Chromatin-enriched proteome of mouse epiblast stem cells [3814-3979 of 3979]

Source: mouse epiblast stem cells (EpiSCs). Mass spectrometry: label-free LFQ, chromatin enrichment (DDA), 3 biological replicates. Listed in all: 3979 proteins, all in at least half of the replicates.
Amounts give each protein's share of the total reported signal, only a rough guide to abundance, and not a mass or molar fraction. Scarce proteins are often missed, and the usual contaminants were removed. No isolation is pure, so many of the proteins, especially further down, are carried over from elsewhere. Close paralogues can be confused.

gene	abundance (ppm)	seen_in	known_location
Snx18	4.5	3/3	endomembrane system and endosome membrane
Eif2b2	4.5	2/3	cytoplasm and cytosol
Use1	4.5	2/3	endoplasmic reticulum
Gga3	4.5	2/3	Golgi and endosome membrane
Tipin	4.4	2/3	cytoplasm and nucleus
Fnta	4.4	2/3	
Pycr1	4.4	2/3	mitochondrion
Ndufa9	4.4	2/3	mitochondrion
Commd3	4.4	2/3	cytoplasm and nucleus
Pcyox1	4.4	3/3	lysosome
Arhgap29	4.4	2/3	
Heatr5b	4.4	2/3	cytoplasm and perinuclear region
Pop5	4.4	2/3	nucleus and nucleolus
Ktn1	4.4	2/3	endoplasmic reticulum
Mzt2	4.3	2/3	cytoplasm and cytoskeleton
Commd8	4.3	2/3	cytoplasm and nucleus
Pstk	4.3	3/3	
Klhdc2	4.3	3/3	nucleus
Hagh	4.3	2/3	mitochondrion and cytoplasm
Usp1	4.3	3/3	nucleus
Cyb5r1	4.3	2/3	membrane
Itch	4.3	2/3	cell membrane and cytoplasm
Dock9	4.3	2/3	endomembrane system
Atg5	4.3	2/3	cytoplasm and preautophagosomal structure membrane
Cc2d1a	4.3	2/3	cytoplasm and nucleus
Tulp3	4.3	2/3	nucleus and cell membrane
Cdkn1c	4.3	2/3	nucleus
Timm44	4.2	2/3	mitochondrion
1810030O07Rik	4.2	2/3	
Natd1	4.2	2/3	
Eapp	4.2	2/3	cytoplasm and nucleus
Nhsl3	4.2	2/3	
Gna11	4.2	2/3	cell membrane and cytoplasm
Smg7	4.2	3/3	cytoplasm and nucleus
Stx4	4.1	2/3	cell membrane and cell projection
Ei24	4.1	2/3	nucleus and cytoplasm
Gopc	4.1	2/3	cytoplasm and Golgi
Ttc3	4.1	2/3	nucleus and cytoplasm
Psma2	4.1	2/3	cytoplasm and nucleus
Znf740	4.1	3/3	nucleus
Ccdc71l	4	2/3	
Neil2	4	2/3	nucleus
Mccc1	4	2/3	mitochondrion
Inpp5f	4	2/3	membrane and clathrin-coated pit
Mis18a	4	2/3	nucleus and chromosome
Brpf3	4	2/3	nucleus
Midn	4	2/3	nucleus and cytoplasm
Pnpt1	4	2/3	cytoplasm and mitochondrion
Exoc5	4	2/3	cytoplasm and midbody
Samd4b	4	2/3	cytoplasm and nucleus
Pip4k2c	4	3/3	endoplasmic reticulum and cytoplasm
Zc3h10	4	2/3	nucleus
Slit3	4	3/3	secreted
Mis12	4	2/3	chromosome and centromere
Ino80d	3.9	2/3	nucleus
Grk2/Grk3	3.9	2/3	cytoplasm and cell membrane
Afg3l2	3.9	3/3	mitochondrion
E9Q738	3.9	3/3	
Purb	3.9	2/3	nucleus
Galnt7	3.9	2/3	Golgi
Zfp334	3.9	2/3	
Wnk3	3.9	2/3	cytoplasm
Rad54b	3.8	2/3	nucleus
Sqle	3.8	2/3	microsome membrane and endoplasmic reticulum
Scube3	3.8	2/3	secreted and cell surface
Sik3	3.8	2/3	cytoplasm
Spcs1	3.8	2/3	endoplasmic reticulum
Zfp869	3.7	2/3	
Fn3krp	3.7	2/3	
Pip4k2b	3.7	2/3	endoplasmic reticulum and cell membrane
Abr	3.7	2/3	cell projection and dendritic spine
Znf131	3.7	3/3	nucleus
Elmo2	3.7	2/3	cytoplasm and cytosol
Stk3	3.7	2/3	cytoplasm and nucleus
Nfx1	3.7	2/3	nucleus
As3mt	3.6	2/3	cytoplasm and cytosol
Blvra	3.6	2/3	cytoplasm and cytosol
Adprs	3.6	2/3	nucleus and cytoplasm
Ube4a	3.6	2/3	cytoplasm
Gna13	3.6	2/3	membrane and melanosome
Ndufs3	3.6	2/3	mitochondrion
Znf513	3.6	2/3	nucleus
Slc16a1	3.5	2/3	cell membrane and basolateral cell membrane
Ppcs	3.5	2/3	
Bach1	3.5	2/3	nucleus
Hus1	3.5	2/3	nucleus and cytoplasm
Efr3a	3.5	2/3	cell membrane and cytoplasm
Stat2	3.5	2/3	cytoplasm and nucleus
Pmpca	3.5	2/3	mitochondrion
Gripap1	3.4	2/3	early endosome membrane and recycling endosome membrane
Gca	3.4	2/3	cytoplasm and cytoplasmic granule membrane
Ubr3	3.4	2/3	membrane
Cux1	3.4	3/3	nucleus
Abcc4	3.4	3/3	basolateral cell membrane and apical cell membrane
Nck2	3.4	2/3	cytoplasm and endoplasmic reticulum
Zeb2	3.4	3/3	nucleus and chromosome
Acat1	3.4	2/3	mitochondrion
Haus1	3.4	2/3	cytoplasm and cytoskeleton
Vps41	3.3	2/3	endosome membrane and late endosome membrane
Slit2	3.3	2/3	secreted
RO60	3.3	2/3	cytoplasm
Cryz	3.3	2/3	cytoplasm
Tle1	3.3	2/3	nucleus and cytoplasm
Upf3b	3.3	2/3	
Trim41	3.2	2/3	cytoplasm and nucleus
Auts2	3.2	2/3	nucleus and cytoplasm
Bcorl1	3.2	2/3	nucleus
Ivd	3.2	2/3	mitochondrion
Map1a	3.2	2/3	cytoplasm and cytoskeleton
Fbxo11	3.1	2/3	nucleus and chromosome
Arl6ip5	3.1	2/3	endoplasmic reticulum and cell membrane
Arhgap11a	3.1	2/3	nucleus
Lztfl1	3.1	2/3	cytoplasm
Sp6	3.1	2/3	nucleus
Tspyl1	3	2/3	nucleus and nucleolus
Rnf216	3	2/3	cytoplasm and cytoplasmic vesicle
Dctpp1	3	2/3	cytoplasm and cytosol
Pan2	3	2/3	cytoplasm and p-body
Heatr5a	3	2/3	
Ireb2	3	2/3	cytoplasm
Mrps9	2.9	2/3	mitochondrion
Lmod1	2.9	2/3	cytoplasm and myofibril
Sesn2	2.9	2/3	cytoplasm
Pank4	2.9	2/3	cytoplasm
Irf3	2.9	2/3	cytoplasm and nucleus
Arhgap10	2.8	2/3	cytoplasm and perinuclear region
Akap10	2.8	2/3	mitochondrion and membrane
Tti1	2.8	2/3	cytoplasm
Lrch4	2.8	3/3	cell membrane
Crbn	2.8	2/3	cytoplasm and nucleus
Cdc45	2.8	2/3	nucleus
Iars2	2.7	2/3	mitochondrion
Agfg2	2.7	2/3	
Rbm47	2.7	2/3	nucleus and cytoplasm
Tnrc6b	2.6	2/3	cytoplasm and p-body
Zfp84	2.6	2/3	
Pde5a	2.6	2/3	
Fbh1	2.6	2/3	nucleus and chromosome
Raf1	2.5	2/3	cytoplasm and cell membrane
Pnpo	2.5	2/3	
5730507C01Rik	2.5	2/3	
Kifap3	2.4	2/3	
Aasdhppt	2.4	2/3	cytoplasm and cytosol
Sbf2	2.4	2/3	cytoplasm and perinuclear region
Wwp2	2.4	2/3	nucleus
Nanp	2.3	2/3	
Zbtb17	2.3	2/3	nucleus
Mettl13	2.2	2/3	cytoplasm and nucleus
Bex1	2.1	2/3	nucleus and cytoplasm
Ak4	2.1	2/3	mitochondrion
Tut7	2.1	2/3	cytoplasm
Adam17	2	2/3	cell membrane and secreted
Ptcd3	2	2/3	mitochondrion
Gm49359	1.9	3/3	
Mllt6	1.8	3/3	
Pcsk6	1.8	2/3	
Zfp933	1.7	2/3	
Gldc	1.7	3/3	mitochondrion
Angel2	1.7	2/3	
Myof	1.7	3/3	cell membrane and nucleus
Abl1	1.6	2/3	cytoplasm and cytoskeleton
Dipk2a	1.6	2/3	Golgi and cytoplasmic vesicle
Gm10778	1.5	2/3	
Znf431	1.3	2/3	nucleus
Tmt1a	1.2	2/3	
Fbxl3	0.59	2/3	nucleus and cytoplasm